**Aqueous humor proteins in macaques with rejected versus surviving pig corneal xenografts**

Rhesus macaques received full-thickness corneas from wild-type or α-1,3-galactosyltransferase knockout miniature pigs under steroid, tacrolimus and rituximab immunosuppression. Aqueous humor from eyes with clinically rejected grafts (score of 6 or more for opacity, edema and vascularization) was compared with aqueous humor from wild-type grafts that remained clear for six months.

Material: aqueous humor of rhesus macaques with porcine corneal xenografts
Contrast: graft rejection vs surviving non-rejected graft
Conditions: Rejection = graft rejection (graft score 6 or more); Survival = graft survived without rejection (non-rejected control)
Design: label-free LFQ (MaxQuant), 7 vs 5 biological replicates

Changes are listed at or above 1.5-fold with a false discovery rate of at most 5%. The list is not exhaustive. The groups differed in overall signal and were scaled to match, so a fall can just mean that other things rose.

Of 159 proteins compared, 26 were higher and 29 lower in “Rejection” than in “Survival”.

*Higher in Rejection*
Apolipoprotein A-I (APOA1): 13x, 7/7 agree, q=0.002; Apolipoprotein A-II (APOA2): 8.2x, 6/6 agree, q=0.002; Inter-alpha-trypsin inhibitor heavy chain 4 (ITIH4): 5.6x, 7/7 agree, q=0.007; Prothrombin (EGK_06305): 4.9x, 6/7 agree, q=0.01; Serpin family A member 3 (SERPINA3): 4.8x, 7/7 agree, q=0.002; Complement C5 (C5): 4.6x, 7/7 agree, q=0.02; Heparin cofactor 2 (SERPIND1): 4.3x, 7/7 agree, q=0.009; Alpha-1-acid glycoprotein (EGK_07394): 4.1x, 6/6 agree, q=0.007.
SERPIN domain-containing protein (EGK_18500): 4.1x, 7/7 agree, q=0.002; Inter-alpha-trypsin inhibitor heavy chain H1 (EGK_11566): 3.9x, 7/7 agree, q=0.05; Apolipoprotein A-IV (EGK_06926): 3.6x, 7/7 agree, q=0.05; Complement factor I preproprotein (CFI): 3.6x, 7/7 agree, q=0.002; Bradykinin (EGK_12191): 3.3x, 6/6 agree, q=0.02; Ig-like domain-containing protein (A0A5F8APD5): 3.1x, 5/5 agree, q=0.04; Vitronectin (VTN): 3x, 7/7 agree, q=0.004; Haptoglobin (HP): 3x, 7/7 agree, q=0.01.
Alpha-albumin (EGK_15801): 2.9x, 7/7 agree, q=0.03; Alpha-2-antiplasmin (EGK_07989): 2.7x, 7/7 agree, q=0.02; Metalloproteinase inhibitor 1 (TIMP1): 2.4x, 6/6 agree, q=0.04; Actin, cytoplasmic 2 (ACTG1): 2.1x, 7/7 agree, q=0.05; Gc-globulin (EGK_15808): 1.9x, 7/7 agree, q=0.04; Plasminogen (PLG): 1.8x, 7/7 agree, q=0.04; Ig-like domain-containing protein (F7GMK4): 1.8x, 7/7 agree, q=0.04; Fibronectin (EGK_04766): 1.8x, 7/7 agree, q=0.05.
C3-beta-c (C3): 1.7x, 6/7 agree, q=0.05; Alpha-1-B glycoprotein (A1BG): 1.5x, 7/7 agree, q=0.04.

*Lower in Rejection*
Ectonucleotide pyrophosphatase/phosphodiesterase family member 2 isoform 2 preproprotein (ENPP2): 25x, 6/6 agree, q=0.006; Glutathione-independent PGD synthase (PTGDS): 13x, 6/6 agree, q=0.002; Latent transforming growth factor beta binding protein 2 (LTBP2): 11x, 6/6 agree, q=0.002; Fibulin-1 (FBLN1): 9.9x, 7/7 agree, q=0.004; Dickkopf WNT signaling pathway inhibitor 3 (DKK3): 9.3x, 7/7 agree, q=0.002; Calsyntenin 1 (CLSTN1): 9.2x, 6/7 agree, q=0.004; Amyloid beta precursor like protein 2 (EGK_07097): 8x, 5/5 agree, q=0.006; Opticin (EGK_01778): 7.8x, 7/7 agree, q=0.002; Superoxide dismutase (SOD3): 7.3x, 7/7 agree, q=0.002; Cystatin-C (CST3): 6.8x, 7/7 agree, q=0.002; Retinol binding protein 3 (RBP3): 6.6x, 6/7 agree, q=0.01; Insulin like growth factor binding protein 7 (IGFBP7): 6.1x, 5/5 agree, q=0.005; Epididymal secretory protein E1 (NPC2): 6.1x, 6/6 agree, q=0.004; Fibrillin-1 (FBN1): 5.9x, 4/4 agree, q=0.005; Secreted frizzled-related protein 3 (EGK_04597): 5.8x, 3/3 agree, q=0.009; Myocilin (MYOC): 5.6x, 5/5 agree, q=0.01; Insulin-like growth factor-binding protein 6 (IGFBP6): 5.5x, 4/4 agree, q=0.01; Wnt inhibitory factor 1 (WIF1): 5.4x, 4/4 agree, q=0.01; Osteopontin isoform a (SPP1): 4.9x, 6/7 agree, q=0.007; Glutathione peroxidase (GPX3): 4.7x, 6/6 agree, q=0.006; EGF containing fibulin extracellular matrix protein 1 (EFEMP1): 4.4x, 7/7 agree, q=0.005.
Transforming growth factor-beta-induced protein ig-h3 (TGFBI): 4x, 6/6 agree, q=0.002; Prosaposin (PSAP): 3.7x, 7/7 agree, q=0.006; Follistatin-related protein 1 (EGK_11334): 3x, 5/5 agree, q=0.01; Lysozyme C (LYZ): 2.9x, 5/6 agree, q=0.02; Actin-depolymerizing factor (GSN): 2.7x, 7/7 agree, q=0.007; Pigment epithelium-derived factor (EGK_07990): 2.6x, 6/7 agree, q=0.01; Insulin-like growth factor-binding protein 2 (IGFBP2): 2.6x, 4/4 agree, q=0.05; Alpha-2-glycoprotein 1, zinc-binding (AZGP1): 2.2x, 7/7 agree, q=0.04.

Apolipoproteins A-I and A-II, ITIH4, prothrombin, SERPINA3 and complement C5 and C3 rise, reflecting plasma proteins entering the inflamed anterior chamber. The steepest falls are in eye-derived secreted proteins such as ENPP2 (autotaxin), prostaglandin D synthase, LTBP2, fibulin-1 and DKK3. With equal protein loaded per sample, the plasma influx partly dilutes these intrinsic proteins, so their decreases are at least partly relative.